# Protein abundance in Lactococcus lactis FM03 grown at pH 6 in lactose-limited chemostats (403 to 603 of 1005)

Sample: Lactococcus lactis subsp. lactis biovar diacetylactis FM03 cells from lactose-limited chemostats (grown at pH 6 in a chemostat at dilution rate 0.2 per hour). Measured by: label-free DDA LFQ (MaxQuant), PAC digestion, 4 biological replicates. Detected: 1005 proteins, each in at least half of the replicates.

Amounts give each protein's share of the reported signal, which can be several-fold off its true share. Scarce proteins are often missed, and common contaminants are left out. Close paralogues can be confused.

| rank | id | description | abundance (%) |
| --- | --- | --- | --- |
| 403 | hisS | Histidine--tRNA ligase | 0.025 |
| 404 | mutS2 | Endonuclease MutS2 | 0.025 |
| 405 | WP_010906077.1 | cell division site-positioning protein MapZ family protein | 0.025 |
| 406 | WP_010905195.1 | dTDP-glucose 4,6-dehydratase | 0.025 |
| 407 | WP_010906390.1 | NAD(P)-dependent oxidoreductase | 0.025 |
| 408 | WP_010906223.1 | helix-turn-helix domain-containing protein | 0.024 |
| 409 | WP_010905425.1 | methylated-DNA--[protein]-cysteine S-methyltransferase | 0.024 |
| 410 | WP_010906263.1 | hypothetical protein | 0.024 |
| 411 | WP_004254608.1 | UMP kinase | 0.024 |
| 412 | WP_010905552.1 | transcription termination factor NusA | 0.024 |
| 413 | WP_010905215.1 | glycerol-3-phosphate cytidylyltransferase | 0.024 |
| 414 | WP_031297004.1 | decarboxylating 6-phosphogluconate dehydrogenase | 0.024 |
| 415 | WP_003132444.1 | 1,4-dihydroxy-2-naphthoyl-CoA synthase | 0.024 |
| 416 | WP_010905761.1 | SDR family oxidoreductase | 0.024 |
| 417 | WP_086383717.1 | restriction endonuclease subunit S | 0.023 |
| 418 | rbfA | Ribosome-binding factor A | 0.023 |
| 419 | WP_003131712.1 | ribonuclease J | 0.023 |
| 420 | WP_003130511.1 | phosphopantothenoylcysteine decarboxylase | 0.023 |
| 421 | WP_004255026.1 | amino acid ABC transporter permease | 0.023 |
| 422 | WP_010905422.1 | hypothetical protein | 0.022 |
| 423 | WP_010906423.1 | D-alanyl-D-alanine carboxypeptidase | 0.022 |
| 424 | WP_003132504.1 | 3-oxoacyl-[acyl-carrier-protein] reductase | 0.022 |
| 425 | hpt | Hypoxanthine-guanine phosphoribosyltransferase | 0.022 |
| 426 | WP_010905189.1 | DAK2 domain-containing protein | 0.022 |
| 427 | WP_003131659.1 | iron-hydroxamate ABC transporter substrate-binding protein | 0.022 |
| 428 | WP_003130964.1 | cell division ATP-binding protein FtsE | 0.022 |
| 429 | WP_003130758.1 | DUF177 domain-containing protein | 0.022 |
| 430 | WP_010906287.1 | amino acid ABC transporter substrate-binding protein | 0.022 |
| 431 | WP_003131632.1 |  | 0.021 |
| 432 | WP_003129655.1 | ABC transporter ATP-binding protein/permease | 0.021 |
| 433 | WP_003132796.1 | diacylglycerol kinase family lipid kinase | 0.021 |
| 434 | WP_010905310.1 | hypothetical protein | 0.021 |
| 435 | WP_003130321.1 | peptidase T | 0.021 |
| 436 | pstB2 | Phosphate import ATP-binding protein PstB 2 | 0.021 |
| 437 | WP_021722129.1 | response regulator transcription factor | 0.021 |
| 438 | WP_003132002.1 | hypothetical protein | 0.021 |
| 439 | WP_010905862.1 | rRNA pseudouridine synthase | 0.021 |
| 440 | WP_010906031.1 | zinc-dependent alcohol dehydrogenase family protein | 0.021 |
| 441 | WP_003132515.1 | acetyl-CoA carboxylase biotin carboxylase subunit | 0.021 |
| 442 | WP_010905528.1 | zinc-binding alcohol dehydrogenase family protein | 0.021 |
| 443 | WP_003131084.1 | toxic anion resistance protein | 0.021 |
| 444 | WP_003130686.1 | ABC-F family ATP-binding cassette domain-containing protein | 0.02 |
| 445 | WP_003130192.1 | glutamate racemase | 0.02 |
| 446 | WP_003131198.1 | phosphopyruvate hydratase | 0.02 |
| 447 | yoaB | Calcium-transporting ATPase 1 | 0.02 |
| 448 | WP_003132393.1 | cell division protein FtsA | 0.02 |
| 449 | WP_003131583.1 | MBL fold metallo-hydrolase | 0.02 |
| 450 | WP_010905469.1 | endolytic transglycosylase MltG | 0.02 |
| 451 | WP_010905257.1 | anaerobic ribonucleoside-triphosphate reductase | 0.02 |
| 452 | WP_003130974.1 | DNA topoisomerase IV subunit B | 0.02 |
| 453 | WP_003131637.1 | ABC transporter ATP-binding protein | 0.019 |
| 454 | WP_086383599.1 | LCP family protein | 0.019 |
| 455 | udk | Uridine kinase | 0.019 |
| 456 | WP_003131246.1 | DUF536 domain-containing protein | 0.019 |
| 457 | WP_010905524.1 | MarR family transcriptional regulator | 0.019 |
| 458 | acyP | Acylphosphatase | 0.019 |
| 459 | WP_010905171.1 | GNAT family N-acetyltransferase | 0.019 |
| 460 | asnS | Asparagine--tRNA ligase | 0.019 |
| 461 | WP_003131474.1 | VOC family protein | 0.019 |
| 462 | WP_003131545.1 | sn-glycerol-3-phosphate ABC transporter ATP-binding protein UgpC | 0.019 |
| 463 | WP_010905089.1 | SDR family NAD(P)-dependent oxidoreductase | 0.019 |
| 464 | WP_043991196.1 | lysine--tRNA ligase | 0.019 |
| 465 | atpG | ATP synthase gamma chain | 0.018 |
| 466 | WP_010905825.1 | ribonuclease R | 0.018 |
| 467 | WP_012897029.1 | DUF1129 domain-containing protein | 0.018 |
| 468 | pyrDA | Dihydroorotate dehydrogenase A (fumarate) | 0.018 |
| 469 | WP_003130995.1 | RluA family pseudouridine synthase | 0.018 |
| 470 | WP_003132012.1 | aspartate/glutamate racemase family protein | 0.018 |
| 471 | murC | UDP-N-acetylmuramate--L-alanine ligase | 0.018 |
| 472 | WP_086383658.1 | UDP-N-acetylglucosamine 2-epimerase (non-hydrolyzing) | 0.018 |
| 473 | WP_014011557.1 | hypothetical protein | 0.018 |
| 474 | WP_003130916.1 | isochorismatase family protein | 0.018 |
| 475 | WP_010905435.1 | transcriptional regulator Spx | 0.018 |
| 476 | accD | Acetyl-coenzyme A carboxylase carboxyl transferase subunit beta | 0.018 |
| 477 | WP_086383499.1 | ATP-dependent chaperone ClpB | 0.018 |
| 478 | WP_003131693.1 | peroxiredoxin | 0.018 |
| 479 | WP_010891390.1 | RepB family plasmid replication initiator protein | 0.018 |
| 480 | WP_004255181.1 | Fe-S cluster assembly ATPase SufC | 0.018 |
| 481 | WP_003129622.1 | Xaa-Pro peptidase family protein | 0.018 |
| 482 | WP_003129721.1 | pyridoxal phosphate-dependent aminotransferase | 0.018 |
| 483 | yeiF | UPF0340 protein LL0489 | 0.017 |
| 484 | WP_003132767.1 | amino acid ABC transporter substrate-binding protein/permease | 0.017 |
| 485 | tmk | Thymidylate kinase | 0.017 |
| 486 | WP_010905465.1 | YtxH domain-containing protein | 0.017 |
| 487 | WP_021214669.1 | Holliday junction resolvase RuvX | 0.017 |
| 488 | WP_003132198.1 | helix-turn-helix domain-containing protein | 0.017 |
| 489 | WP_086383541.1 | helix-turn-helix domain-containing protein | 0.017 |
| 490 | WP_003132366.1 | hypothetical protein | 0.017 |
| 491 | glyQ | Glycine--tRNA ligase alpha subunit | 0.017 |
| 492 | WP_043994803.1 | glycoside hydrolase family 125 protein | 0.017 |
| 493 | WP_010905575.1 | signal recognition particle-docking protein FtsY | 0.017 |
| 494 | potA | Spermidine/putrescine import ATP-binding protein PotA | 0.016 |
| 495 | WP_003131351.1 | arginine repressor | 0.016 |
| 496 | proS | Proline--tRNA ligase | 0.016 |
| 497 | purL | Phosphoribosylformylglycinamidine synthase subunit PurL | 0.016 |
| 498 | WP_010906312.1 | metal ABC transporter substrate-binding protein | 0.016 |
| 499 | WP_003132604.1 | NAD(P)/FAD-dependent oxidoreductase | 0.016 |
| 500 | WP_004254847.1 | PadR family transcriptional regulator | 0.016 |
| 501 | WP_003131617.1 | peptidylprolyl isomerase | 0.016 |
| 502 | WP_010906252.1 | D-2-hydroxyacid dehydrogenase | 0.016 |
| 503 | WP_003131747.1 | penicillin-binding protein | 0.016 |
| 504 | xseA | Exodeoxyribonuclease 7 large subunit | 0.016 |
| 505 | WP_010890681.1 | single-stranded DNA-binding protein | 0.016 |
| 506 | WP_010905156.1 | DUF975 family protein | 0.016 |
| 507 | WP_010905586.1 | ABC transporter ATP-binding protein | 0.016 |
| 508 | WP_010905801.1 | NAD(P)/FAD-dependent oxidoreductase | 0.015 |
| 509 | WP_010905159.1 | DNA/RNA non-specific endonuclease | 0.015 |
| 510 | WP_010905162.1 | APC family permease | 0.015 |
| 511 | WP_010906410.1 | ATP-dependent DNA helicase RecG | 0.015 |
| 512 | leuS | Leucine--tRNA ligase | 0.015 |
| 513 | mutM | Formamidopyrimidine-DNA glycosylase | 0.015 |
| 514 | WP_010905977.1 | DUF3042 family protein | 0.015 |
| 515 | dapA | 4-hydroxy-tetrahydrodipicolinate synthase | 0.015 |
| 516 | mutL | DNA mismatch repair protein MutL | 0.015 |
| 517 | WP_012897405.1 | 4-alpha-glucanotransferase | 0.015 |
| 518 | ecfA1 | Energy-coupling factor transporter ATP-binding protein EcfA1 | 0.014 |
| 519 | WP_010905119.1 | bifunctional (p)ppGpp synthetase/guanosine-3,5-bis(diphosphate) 3-pyrophosphohydrolase | 0.014 |
| 520 | WP_010905200.1 | ABC transporter ATP-binding protein | 0.014 |
| 521 | secA | Protein translocase subunit SecA | 0.014 |
| 522 | WP_003132052.1 | FAD:protein FMN transferase | 0.014 |
| 523 | rpoE | Probable DNA-directed RNA polymerase subunit delta | 0.014 |
| 524 | rimP | Ribosome maturation factor RimP | 0.014 |
| 525 | WP_003130466.1 | pyrimidine-nucleoside phosphorylase | 0.014 |
| 526 | uppS | Isoprenyl transferase | 0.014 |
| 527 | WP_010905450.1 | TIGR00266 family protein | 0.014 |
| 528 | WP_010906363.1 | 23S rRNA (uracil(1939)-C(5))-methyltransferase RlmD | 0.014 |
| 529 | WP_003130042.1 | phosphoribosylformylglycinamidine cyclo-ligase | 0.014 |
| 530 | WP_003129832.1 | ribosome silencing factor | 0.014 |
| 531 | WP_086383579.1 | polysaccharide biosynthesis tyrosine autokinase | 0.014 |
| 532 | WP_010905894.1 | N-acetylglucosamine-6-phosphate deacetylase | 0.013 |
| 533 | murG | UDP-N-acetylglucosamine--N-acetylmuramyl-(pentapeptide) pyrophosphoryl-undecaprenol N-acetylglucosamine transferase | 0.013 |
| 534 | WP_003131519.1 | alanine--glyoxylate aminotransferase family protein | 0.013 |
| 535 | menD | 2-succinyl-5-enolpyruvyl-6-hydroxy-3-cyclohexene-1-carboxylate synthase | 0.013 |
| 536 | WP_010905177.1 | bifunctional metallophosphatase/5-nucleotidase | 0.013 |
| 537 | WP_003130103.1 | ROK family protein | 0.013 |
| 538 | WP_003131676.1 | MetQ/NlpA family ABC transporter substrate-binding protein | 0.013 |
| 539 | rimM | Ribosome maturation factor RimM | 0.013 |
| 540 | WP_086383631.1 | penicillin-binding protein | 0.013 |
| 541 | cysS | Cysteine--tRNA ligase | 0.013 |
| 542 | pyrC | Dihydroorotase | 0.013 |
| 543 | glpO | Alpha-glycerophosphate oxidase | 0.013 |
| 544 | WP_003130684.1 | hypothetical protein | 0.013 |
| 545 | ecfA2 | Energy-coupling factor transporter ATP-binding protein EcfA2 | 0.013 |
| 546 | WP_010905481.1 | restriction endonuclease subunit S | 0.013 |
| 547 | WP_003130967.1 | class 1b ribonucleoside-diphosphate reductase subunit alpha | 0.012 |
| 548 | aspS | Aspartate--tRNA ligase | 0.012 |
| 549 | WP_010905072.1 | N-acetyltransferase | 0.012 |
| 550 | WP_003132046.1 | Mur ligase family protein | 0.012 |
| 551 | WP_086383567.1 | ribose-5-phosphate isomerase RpiA | 0.012 |
| 552 | gatA | Glutamyl-tRNA(Gln) amidotransferase subunit A | 0.012 |
| 553 | WP_021214524.1 | nucleoside-triphosphate diphosphatase | 0.012 |
| 554 | WP_003132014.1 | asparagine synthase (glutamine-hydrolyzing) | 0.012 |
| 555 | polA | DNA polymerase I | 0.012 |
| 556 | WP_003130261.1 | DUF4649 domain-containing protein | 0.012 |
| 557 | WP_010905259.1 | thiol-disulfide isomerase | 0.012 |
| 558 | WP_021214782.1 | hypothetical protein | 0.012 |
| 559 | WP_010905869.1 | glutamate synthase large subunit | 0.012 |
| 560 | WP_086383483.1 | phosphoglycerate mutase family protein | 0.011 |
| 561 | WP_003132452.1 | bifunctional oligoribonuclease/PAP phosphatase NrnA | 0.011 |
| 562 | WP_003131404.1 | peptidylprolyl isomerase | 0.011 |
| 563 | WP_010906185.1 | 16S rRNA (cytosine(967)-C(5))-methyltransferase RsmB | 0.011 |
| 564 | WP_010905124.1 | 1-acyl-sn-glycerol-3-phosphate acyltransferase | 0.011 |
| 565 | WP_003131985.1 | MerR family transcriptional regulator | 0.011 |
| 566 | mnmG | tRNA uridine 5-carboxymethylaminomethyl modification enzyme MnmG | 0.011 |
| 567 | pepDB | Probable dipeptidase B | 0.011 |
| 568 | WP_198324699.1 | Asp23/Gls24 family envelope stress response protein | 0.011 |
| 569 | WP_010906305.1 | 50S ribosomal protein L33 | 0.011 |
| 570 | WP_003131489.1 | XRE family transcriptional regulator | 0.011 |
| 571 | hom | Homoserine dehydrogenase | 0.011 |
| 572 | WP_003132085.1 | ParB/RepB/Spo0J family partition protein | 0.011 |
| 573 | WP_003131403.1 | Cof-type HAD-IIB family hydrolase | 0.011 |
| 574 | WP_010905995.1 | SDR family oxidoreductase | 0.011 |
| 575 | trhO | tRNA uridine(34) hydroxylase | 0.011 |
| 576 | WP_010905294.1 | UDP-N-acetylmuramoyl-tripeptide--D-alanyl-D-alanine ligase | 0.011 |
| 577 | WP_161908447.1 | ribosome biogenesis GTPase YqeH | 0.011 |
| 578 | recX | Regulatory protein RecX | 0.011 |
| 579 | WP_010906251.1 | nicotinamide-nucleotide adenylyltransferase | 0.011 |
| 580 | WP_003130649.1 | PhoH family protein | 0.01 |
| 581 | smpB | SsrA-binding protein | 0.01 |
| 582 | carA | Carbamoyl phosphate synthase small chain | 0.01 |
| 583 | WP_010905544.1 | primosomal protein DnaI | 0.01 |
| 584 | WP_010905082.1 | OsmC family protein | 0.01 |
| 585 | WP_003130887.1 | phosphate signaling complex protein PhoU | 0.01 |
| 586 | WP_003132463.1 | DHH family phosphoesterase | 0.01 |
| 587 | WP_003131356.1 | 16S rRNA (cytosine(1402)-N(4))-methyltransferase RsmH | 0.01 |
| 588 | WP_010906088.1 | 1-deoxy-D-xylulose-5-phosphate synthase | 0.01 |
| 589 | ddl | D-alanine--D-alanine ligase | 0.01 |
| 590 | purD | Phosphoribosylamine--glycine ligase | 0.01 |
| 591 | WP_010905594.1 | glycerate kinase | 0.01 |
| 592 | murE | UDP-N-acetylmuramyl-tripeptide synthetase | 0.01 |
| 593 | WP_003106725.1 | universal stress protein | 0.01 |
| 594 | WP_010905175.1 | glycoside hydrolase family 1 protein | 0.01 |
| 595 | WP_003130980.1 | DNA topoisomerase IV subunit A | 0.01 |
| 596 | gpsA | Glycerol-3-phosphate dehydrogenase [NAD(P)+] | 0.01 |
| 597 | WP_003129439.1 | adenylosuccinate lyase | 0.01 |
| 598 | WP_003131024.1 | aldo/keto reductase | 0.01 |
| 599 | der | GTPase Der | 0.0099 |
| 600 | WP_010906277.1 | carbamate kinase | 0.0099 |
| 601 | WP_010905291.1 | alkyl hydroperoxide reductase subunit F | 0.0098 |
| 602 | WP_003129519.1 | methionyl aminopeptidase | 0.0098 |
| 603 | WP_232463615.1 | restriction endonuclease subunit S | 0.0097 |